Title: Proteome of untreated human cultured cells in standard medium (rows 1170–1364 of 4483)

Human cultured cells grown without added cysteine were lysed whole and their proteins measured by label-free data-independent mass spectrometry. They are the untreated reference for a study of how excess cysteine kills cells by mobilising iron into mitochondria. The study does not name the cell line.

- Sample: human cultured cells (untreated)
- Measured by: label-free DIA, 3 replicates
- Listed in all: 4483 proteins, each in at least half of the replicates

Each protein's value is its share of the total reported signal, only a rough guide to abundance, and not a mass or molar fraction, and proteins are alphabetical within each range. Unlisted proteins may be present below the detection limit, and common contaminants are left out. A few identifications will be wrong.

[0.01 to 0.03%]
- AASDHPPT
- ABHD10
- ACOT9
- ACSL4
- ADISSP
- ALDOC
- AMPD2
- ANKRD40
- AP2M1
- APOO
- ATOX1
- ATPAF1
- ATXN10
- B4GAT1
- BYSL
- CARM1
- CCDC47
- CD151
- CDC5L
- CHMP4B
- CISD2
- CKAP5
- CLIC4
- CLPB
- CNDP2
- COPS6
- COPS8
- COX17
- CPVL
- CRKL
- CTNNBL1
- CUL4B
- CYB5A
- CYB5B
- DAP3
- DCTN3
- DCUN1D5
- DHCR24
- DHX16
- DIABLO
- DIAPH1
- DLGAP5
- DNAJB11
- DNAJC9
- DOHH
- DPYSL2
- DPYSL5
- EIF1
- EIF3J
- EIF4A2
- EMC2
- ENSA
- FAR1
- FAU
- FHL1
- FMR1
- GFPT1
- GNA13
- GNG5
- GRWD1
- GSTM3
- HDAC1
- HDDC2
- HEBP1
- HECTD1
- HEXB
- HNRNPA0
- HNRNPDL
- HSPA14
- ITGB1
- KIFBP
- KPNA3
- KPNA4
- LIN7C
- LMAN1
- LMNB1
- LRPAP1
- LRRC40
- LSM6
- LSM8
- LUC7L3
- MAGT1
- MANF
- ME2
- MLEC
- MOB1B
- MPDU1
- MRPL18
- MRPL38
- MRPL43
- MRPL45
- MRPL58
- MRPL9
- MRPS15
- MRPS5
- NAE1
- NAPA
- NCAPH
- NDUFA9
- NDUFAF3
- NOB1
- NOP16
- NTMT1
- NUCB2
- NUDCD2
- OCIAD1
- OGDH
- OXSR1
- PDAP1
- PDCD4
- PDS5A
- PGM2
- PHF6
- PITPNB
- PITRM1
- POLDIP2
- POLR1C
- POLR2E
- PPM1F
- PPME1
- PPP1CB
- PPP1R10
- PPP3CA
- PPP4C
- PPP5C
- PRKAR2A
- PROCR
- PRRC2A
- PSMD10
- PSMD6
- PSPH
- PTPA
- PTPN1
- PTRH2
- RAB21
- RALB
- RANBP3
- RBM15
- RDH11
- RECQL
- RIOX2
- RPL22L1
- RRP12
- SEC63
- SEPHS1
- SEPTIN9
- SERPINB6
- SLC25A1
- SLC25A10
- SLC25A24
- SLC27A4
- SLC7A1
- SMAD5
- SMARCAD1
- SMS
- SNRNP40
- SNRPA
- SNRPC
- SNRPD1
- SPTAN1
- SPTBN1
- SRP72
- SRPRA
- SRSF11
- SUCLA2
- SUCLG2
- SUPT5H
- TECR
- TIA1
- TIMM8B
- TIMM9
- TKT
- TMCO1
- TMED2
- TMED5
- TOMM22
- TOMM34
- TSR1
- TST
- TUBB3
- TWF2
- UBE2C
- UBE2T
- UCHL5
- UCK2
- UFD1
- UGGT1
- UMPS
- USP7
- VAMP7
- VKORC1
- VPS29
- WASL
- WDCP
- ZMPSTE24